Title: Homo sapiens GK3 Glycerol kinase 3

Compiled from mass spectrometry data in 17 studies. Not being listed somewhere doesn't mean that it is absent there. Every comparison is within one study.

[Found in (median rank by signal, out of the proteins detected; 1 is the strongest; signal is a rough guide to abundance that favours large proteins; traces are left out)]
  sperm [no. 440 of 3300 (8 studies, middle half 290 to 860)]
  semen [no. 780 of 1800 (1 study)]
  right atrium [no. 2000 of 5200 (1 study)]
  frontal cortex [no. 1800 of 3700 (1 study)]
  heart [no. 1400 of 2000 (1 study)]
  bronchial epithelial cells [no. 2300 of 3700 (1 study)]
  occipital cortex [no. 2400 of 3800 (1 study)]
  esophagus [no. 3100 of 6000 (1 study)]
  breast [no. 3200 of 5900 (1 study)]
  OECM-1 cells [no. 3500 of 6700 (1 study)]
  HCT116 cells [no. 5100 of 7400 (1 study)]

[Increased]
  immortalized human KM155C25 skeletal muscle satellite cells; differentiation day 3 (72 h) vs proliferating myoblasts (day -1): 1.3-fold (n=3)
  immortalized human KM155C25 skeletal muscle satellite cells; differentiation day 4 (96 h) vs proliferating myoblasts (day -1): 1.5-fold (n=3)

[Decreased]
  human Hep3B hepatoma cells with endogenous PNPLA3 (HiBiT-tagged); PNPLA3-I148M vs wild-type PNPLA3: 1.5-fold (n=8)
  human Hep3B hepatoma cells with endogenous PNPLA3 (HiBiT-tagged); PNPLA3-I148M vs wild-type PNPLA3, both treated with oleic acid for 16 h: 1.4-fold (n=8)